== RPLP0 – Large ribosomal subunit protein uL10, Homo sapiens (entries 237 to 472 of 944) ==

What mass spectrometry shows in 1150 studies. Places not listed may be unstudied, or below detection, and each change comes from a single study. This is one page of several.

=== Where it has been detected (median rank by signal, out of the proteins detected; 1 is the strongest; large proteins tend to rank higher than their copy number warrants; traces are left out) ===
- MCF-7 cells [#190 of 5000 (25 studies, middle half 120 to 200)]
- ARPE-19 cells [#210 of 6600 (2 studies, 160 to 260)]
- double-positive cells [#200 of 5800 (1 study)]
- dermal microvascular endothelial cells [#220 of 6700 (2 studies, 150 to 280)]
- C-28/I2 cells [#160 of 3800 (1 study)]
- H9 embryonic stem cells [#180 of 4600 (1 study)]
- kidney organoids [#160 of 3800 (2 studies, 160 to 170)]
- HaCaT cells [#170 of 4100 (6 studies, 87 to 260)]
- OMM2.3 cells [#150 of 3300 (1 study)]
- MRC-5 cells (Homo sapiens with Simian adenovirus Y25 with Severe acute respiratory syndrome coronavirus 2) [#210 of 5900 (1 study)]
- ovarian clear cell carcinoma cells [#210 of 6100 (1 study)]
- KURAMOCHI cells [#200 of 5100 (1 study)]
- pancreas [#160 of 3600 (6 studies, 79 to 600)]
- bone marrow plasma cells [#170 of 3900 (1 study)]
- VL-17A cells [#220 of 6100 (1 study)]
- keratinocytes [#170 of 3900 (4 studies, 130 to 280)]
- synovial fibroblasts [#130 of 2200 (3 studies, 79 to 560)]
- Caco-2 cells [#190 of 4900 (6 studies, 93 to 2400)]
- OV81.2 cells [#240 of 7200 (1 study)]
- Calu-3 cells (Homo sapiens with Severe acute respiratory syndrome coronavirus 2) [#240 of 7400 (4 studies, 72 to 250)]
- patient-derived tumoroids [#230 of 6600 (1 study)]
- colorectal tumor [#220 of 6100 (3 studies, 190 to 330)]
- differentiated neurons [#160 of 3200 (1 study)]
- SW1463 cells [#270 of 8600 (1 study)]
- THP-1 cells (Homo sapiens with Mycobacterium marinum) [#160 of 3100 (1 study)]
- neurons [#220 of 5800 (1 study)]
- LP-1 cells [#260 of 8100 (1 study)]
- umbilical vein endothelial cells [#220 of 5600 (4 studies, 83 to 280)]
- HCC827 cells [#200 of 4500 (2 studies, 80 to 320)]
- A549 cells (Homo sapiens with Human adenovirus C serotype 5) [#220 of 5600 (1 study)]
- articular chondrocytes [#250 of 7200 (1 study)]
- WM-266-4 cells [#150 of 2500 (1 study)]
- NALM-6 cells [#270 of 8100 (1 study)]
- A549-ACE2 cells (Homo sapiens with Severe acute respiratory syndrome coronavirus 2) [#240 of 6300 (1 study)]
- OPM-2 cells [#270 of 8100 (1 study)]
- mesangial cells [#250 of 6800 (1 study)]
- SNU-423 cells [#250 of 6600 (1 study)]
- cerebral organoids [#240 of 6100 (5 studies, 180 to 1100)]
- UM-UC-3 cells [#200 of 4100 (2 studies, 190 to 210)]
- CD4+CCR6+ T cells [#220 of 5000 (1 study)]
- Calu-3 cells [#270 of 7400 (2 studies, 220 to 320)]
- prostate tumor orthograft (Homo sapiens with Mus musculus) [#170 of 3000 (1 study)]
- Merkel cell carcinoma xenograft tumor (Homo sapiens with Mus musculus) [#330 of 11000 (1 study)]
- HPAF-II cells [#190 of 3400 (2 studies, 180 to 190)]
- MRC-5 cells [#250 of 5900 (1 study)]
- A549-ACE2 cells [#250 of 6300 (1 study)]
- Tig120 fibroblasts [#190 of 3500 (1 study)]
- pancreatic neuroendocrine neoplasm [#270 of 7000 (1 study)]
- C-33 A cells [#120 of 1400 (1 study)]
- BT-549 cells [#250 of 5900 (4 studies, 220 to 400)]
- intestinal epithelial cell monolayers [#240 of 5500 (1 study)]
- H441 cells [#290 of 7600 (3 studies, 150 to 300)]
- Hep3B2.1-7 cells [#270 of 6600 (1 study)]
- H1688 cells [#160 of 2200 (1 study)]
- BT-474 cells [#260 of 5800 (4 studies, 91 to 350)]
- HaCaT cells (Homo sapiens with Human alphaherpesvirus 1) [#260 of 5800 (1 study)]
- OKF6/TERT1 cells [#220 of 4100 (1 study)]
- BxPC-3 cells [#200 of 3300 (3 studies, 120 to 200)]
- Huh1 cells [#260 of 5900 (2 studies, 83 to 440)]
- NCI-H660 cells [#330 of 9500 (1 study)]
- ovarian tumor [#320 of 8900 (1 study)]
- pancreatic stroma [#150 of 2000 (1 study)]
- Caco-2 cells (Homo sapiens with Severe acute respiratory syndrome coronavirus 2) [#250 of 5200 (3 studies, 79 to 320)]
- HK-2 cells [#240 of 4600 (2 studies, 120 to 350)]
- melanoma [#300 of 7300 (3 studies, 290 to 430)]
- 22Rv1 cells [#230 of 4200 (6 studies, 110 to 320)]
- NB1 cells [#320 of 8300 (2 studies, 110 to 530)]
- gingiva [#140 of 1400 (1 study)]
- prostate [#240 of 4700 (2 studies, 170 to 320)]
- bone marrow mesenchymal stem cells [#230 of 4000 (3 studies, 110 to 310)]
- circulating osteoprogenitor cells [#190 of 2900 (1 study)]
- dentate gyrus [#250 of 4900 (1 study)]
- RERF-LC-KJ cells [#210 of 3300 (1 study)]
- stem cell-derived cardiomyocyte aggregates [#230 of 4000 (1 study)]
- fibroblasts (Homo sapiens with Human betaherpesvirus 5) [#300 of 6900 (1 study)]
- HL-60 cells [#190 of 2800 (2 studies, 160 to 230)]
- CD8+ T cells [#180 of 2500 (2 studies, 140 to 220)]
- Huh7 cells (Homo sapiens with MERS coronavirus) [#300 of 6900 (1 study)]
- Huh7 cells (Homo sapiens with SARS coronavirus) [#300 of 6500 (1 study)]
- giant cell tumor of bone cells [#310 of 7000 (1 study)]
- OCI-AML2 cells [#240 of 4400 (1 study)]
- rectal cancer [#230 of 4000 (1 study)]
- iPSC-derived neurons [#310 of 6900 (5 studies, 99 to 370)]
- HFFF-TERT fibroblasts (Homo sapiens with Vaccinia virus) [#310 of 6900 (2 studies, 150 to 460)]
- T2 cells [#260 of 4700 (1 study)]
- OCI cells [#200 of 2900 (1 study)]
- SCC-25 cells [#220 of 3300 (1 study)]
- HSMM-C3 cells [#240 of 4100 (1 study)]
- BJ fibroblasts [#190 of 2500 (1 study)]
- Capan-2 cells [#270 of 4900 (1 study)]
- bone marrow mesenchymal stromal cells [#260 of 4800 (2 studies, 120 to 410)]
- 1BR3-hTERT cells [#330 of 7400 (1 study)]
- myoblasts [#220 of 3400 (1 study)]
- colon goblet cells [#310 of 6800 (1 study)]
- kidney tubular epithelial cells [#370 of 9200 (1 study)]
- NCI-H23 cells [#280 of 5400 (2 studies, 200 to 360)]
- ovarian carcinoma [#260 of 4400 (1 study)]
- fibroblasts [#290 of 5700 (6 studies, 55 to 1700)]
- vertebra [#290 of 5700 (1 study)]
- thoracic aorta [#320 of 6800 (1 study)]
- Ishikawa cells [#320 of 6800 (1 study)]
- liver metastasis [#330 of 7000 (1 study)]
- HFFF2 cells (Homo sapiens with Human betaherpesvirus 5) [#320 of 6800 (1 study)]
- MFM223 and MDA-MB-231 cells [#320 of 6900 (1 study)]
- EBC-1 cells [#330 of 7100 (1 study)]
- Hs 578T cells [#290 of 5600 (2 studies, 210 to 370)]
- HSC-6 cells [#220 of 3200 (1 study)]
- skeletal muscle myotubes [#230 of 3300 (1 study)]
- luminal progenitor cells [#300 of 5800 (1 study)]
- H460 cells [#320 of 6500 (1 study)]
- embryo [#140 of 1200 (1 study)]
- esophagus [#270 of 4600 (4 studies, 180 to 350)]
- cardiac fibroblasts [#250 of 3900 (1 study)]
- BPH1 cells [#160 of 1600 (1 study)]
- U1 cells (Homo sapiens with Human immunodeficiency virus 1) [#330 of 6400 (1 study)]
- astrocytes [#260 of 4000 (3 studies, 160 to 580)]
- HFFF-TERT fibroblasts [#340 of 6900 (2 studies, 170 to 500)]
- gingival epithelial cells [#140 of 1100 (1 study)]
- stem cell-derived islets [#280 of 4700 (1 study)]
- cultured adipocytes [#320 of 6000 (1 study)]
- intrahepatic cholangiocarcinoma cell lines [#210 of 2700 (1 study)]
- A549-hACE2 cells (Homo sapiens with Severe acute respiratory syndrome coronavirus 2) [#340 of 6700 (1 study)]
- lymph node [#190 of 2000 (1 study)]
- tumor-associated macrophages [#290 of 4700 (2 studies, 160 to 410)]
- HFFF-TERT fibroblasts (Homo sapiens with Human betaherpesvirus 5) [#360 of 7000 (2 studies, 230 to 480)]
- ventricular zone [#220 of 2600 (1 study)]
- colon mucosa [#240 of 3300 (3 studies, 220 to 320)]
- KBM-7 cells [#370 of 7500 (1 study)]
- metastatic pancreatic ductal adenocarcinoma tumor [#360 of 7000 (1 study)]
- ascending colon [#200 of 2300 (1 study)]
- myoblasts (Homo sapiens with Zika virus) [#250 of 3300 (1 study)]
- air-liquid interface bronchial epithelial cultures (Homo sapiens with Rhinovirus C) [#190 of 1900 (1 study)]
- A549-hACE2 cells [#360 of 6700 (1 study)]
- LGG275 astrocytoma cells [#320 of 5300 (1 study)]
- brainstem organoids [#240 of 3000 (1 study)]
- colon [#290 of 4300 (5 studies, 180 to 490)]
- OCI-AML3 cells [#290 of 4300 (1 study)]
- QH cells [#260 of 3500 (1 study)]
- osteosarcoma cells [#370 of 7100 (1 study)]
- Patu-T cells [#230 of 2800 (1 study)]
- pancreatic cancer cell lines [#260 of 3500 (1 study)]
- A673 cells [#340 of 5900 (2 studies, 120 to 560)]
- lung tumor [#340 of 5700 (4 studies, 140 to 400)]
- Burkitt lymphoma tumor [#320 of 4900 (1 study)]
- oral squamous cell carcinoma [#310 of 4600 (1 study)]
- SiHa cells [#170 of 1400 (1 study)]
- tonsil [#210 of 2200 (1 study)]
- monocyte-derived macrophages [#320 of 5000 (8 studies, middle half 280 to 490)]
- acute myeloid leukemia cells [#300 of 4300 (1 study)]
- SW1710 cells [#230 of 2500 (1 study)]
- monocytes [#250 of 3000 (3 studies, 230 to 370)]
- osteoblasts [#390 of 7100 (1 study)]
- anterior lens capsule [#340 of 5500 (1 study)]
- intestine [#240 of 2600 (1 study)]
- intestinal organoid monolayers (Homo sapiens with microbial community) [#370 of 6300 (1 study)]
- adipocytes [#290 of 3700 (2 studies, 280 to 290)]
- epidermis [#200 of 1900 (3 studies, 170 to 230)]
- cortical plate [#240 of 2600 (1 study)]
- OV231 cells [#400 of 7200 (1 study)]
- chorionic villi [#130 of 770 (1 study)]
- HepaRG cells [#220 of 2200 (3 studies, 180 to 390)]
- cortical organoids [#340 of 4900 (4 studies, 150 to 1100)]
- pleura [#360 of 5500 (1 study)]
- H292 cells [#200 of 1700 (1 study)]
- aortic smooth muscle cells [#350 of 5300 (1 study)]
- placenta [#220 of 2000 (2 studies, 190 to 250)]
- iPSC-derived neuronal cells [#430 of 7600 (1 study)]
- skin fibroblasts [#330 of 4400 (3 studies, 290 to 1000)]
- iPSC-derived cortical neurons [#360 of 5500 (2 studies, 170 to 560)]
- prostate tumor xenograft [#190 of 1500 (1 study)]
- medulloblastoma [#430 of 7700 (2 studies, 230 to 640)]
- craniopharyngioma [#300 of 3600 (1 study)]
- hepatocytes [#300 of 3500 (3 studies, 190 to 310)]
- urinary bladder [#340 of 4600 (1 study)]
- cervical squamous cell carcinoma cells [#400 of 6300 (1 study)]
- breast tumor [#320 of 4100 (7 studies, 210 to 1200)]
- transplanted colon organoids [#340 of 4700 (1 study)]
- HEK293 Flp-In cells [#460 of 8400 (1 study)]
- myospheres [#250 of 2500 (1 study)]
- pheochromocytoma cells [#310 of 3600 (1 study)]
- B cells [#270 of 2900 (3 studies, 190 to 1500)]
- iPSC-derived macrophages [#340 of 4500 (4 studies, 270 to 470)]
- RPMI-8226 cells [#340 of 4500 (2 studies, 110 to 580)]
- ABC-1 cells [#300 of 3300 (1 study)]
- liver [#350 of 4700 (19 studies, middle half 310 to 440)]
- tumor [#410 of 6200 (1 study)]
- MUTZ-3 cells [#330 of 4200 (1 study)]
- maternal-fetal contact region [#180 of 1200 (1 study)]
- intestinal organoids [#180 of 1200 (2 studies, 90 to 270)]
- epidermal keratinocytes [#300 of 3400 (2 studies, 300 to 310)]
- stratum corneum [#310 of 3500 (1 study)]
- adrenal gland [#410 of 6300 (3 studies, 220 to 500)]
- urothelial tumoroids [#320 of 3800 (1 study)]
- RH36 cells [#340 of 4300 (1 study)]
- HFFF2 cells [#430 of 6700 (1 study)]
- U937 cells [#390 of 5400 (4 studies, 240 to 2200)]
- ReN-derived astrocytes [#250 of 2300 (1 study)]
- SK-BR-3 cells [#400 of 5700 (2 studies, 160 to 630)]
- iPSC-derived microglia [#430 of 6700 (2 studies, 280 to 580)]
- placental villi (Homo sapiens with Zika virus) [#300 of 3200 (1 study)]
- GSC456 glioblastoma stem cells [#440 of 7000 (1 study)]
- glioblastoma tumor [#300 of 3100 (1 study)]
- ovary [#320 of 3600 (2 studies, 290 to 350)]
- pericytes [#430 of 6500 (1 study)]
- Kasumi-1 cells [#350 of 4300 (2 studies, 250 to 450)]
- urothelial cells (Homo sapiens with BK polyomavirus) [#470 of 7500 (1 study)]
- mitral valve [#290 of 3000 (1 study)]
- 3D bone model [#310 of 3300 (1 study)]
- midbrain organoids [#430 of 6300 (1 study)]
- HBLAK cells [#270 of 2400 (1 study)]
- urothelial cells [#470 of 7500 (1 study)]
- internal thoracic artery endothelial cells [#300 of 3000 (1 study)]
- colorectal adenoma [#390 of 5200 (2 studies, 320 to 460)]
- urothelial tumor cells [#330 of 3700 (1 study)]
- cardiac organoids [#340 of 3900 (1 study)]
- 786-O cells [#180 of 1100 (2 studies, 89 to 280)]
- meibomian gland carcinoma cells [#340 of 3800 (1 study)]
- iris [#300 of 2800 (1 study)]
- skin [#300 of 2900 (13 studies, middle half 240 to 350)]
- induced neurons [#430 of 5900 (5 studies, 320 to 2800)]
- endothelial cells [#290 of 2700 (2 studies, 240 to 340)]
- placental villi [#320 of 3200 (1 study)]
- chronic lymphocytic leukemia cells [#360 of 4000 (2 studies, 170 to 550)]
- LNCaP-abl cells [#250 of 1900 (1 study)]
- SUIT-2.028 cells [#240 of 1700 (1 study)]
- bladder cancer cell lines [#400 of 4900 (1 study)]
- choroid plexus organoids [#460 of 6300 (1 study)]
- renal proximal tubular epithelial cells [#510 of 7500 (1 study)]
- VM-Cub-1 cells [#290 of 2400 (1 study)]
- lung [#380 of 4000 (8 studies, middle half 320 to 510)]
- renal proximal tubular epithelial cells (Homo sapiens with BK polyomavirus) [#510 of 7500 (1 study)]
- MSTO-211H spheroids [#120 of 360 (1 study)]
- pelvis [#450 of 5400 (1 study)]
- WI-38 cells [#310 of 2500 (1 study)]
- bile duct [#320 of 2800 (2 studies, 140 to 500)]
- glioblastoma cells [#420 of 4800 (4 studies, 83 to 1100)]